CHLRE_06g287050v5 (Uncharacterized protein), Chlamydomonas reinhardtii

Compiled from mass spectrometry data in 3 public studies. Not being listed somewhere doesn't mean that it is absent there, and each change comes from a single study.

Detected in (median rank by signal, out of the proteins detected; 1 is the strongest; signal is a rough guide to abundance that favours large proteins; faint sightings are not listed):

- cultured cells | rank 4300 of 7000 (2 studies, 790 to 7800)

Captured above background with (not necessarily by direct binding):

- anti-HA pull-downs of plastid ribosomes (uL5c-HA) from Chlamydomonas reinhardtii CC-1690 cells vs anti-HA pull-downs from Chlamydomonas reinhardtii CC-1690 cells without HA-tagged protein; uL5c-HA pull-down vs untagged control, both at 25 °C: quantified only in L5-HA 25C (n=3)
- anti-HA pull-downs of plastid ribosomes (uL5c-HA) from Chlamydomonas reinhardtii CC-1690 cells vs anti-HA pull-downs from Chlamydomonas reinhardtii CC-1690 cells without HA-tagged protein; uL5c-HA pull-down vs untagged control, both after 15 min at 40 °C: quantified only in L5-HA 15 min heat (n=3)
- anti-HA pull-downs of plastid ribosomes (uL5c-HA) from Chlamydomonas reinhardtii CC-1690 cells vs anti-HA pull-downs from Chlamydomonas reinhardtii CC-1690 cells without HA-tagged protein; uL5c-HA pull-down vs untagged control, both after 180 min at 40 °C: quantified only in L5-HA 180 min heat (n=3)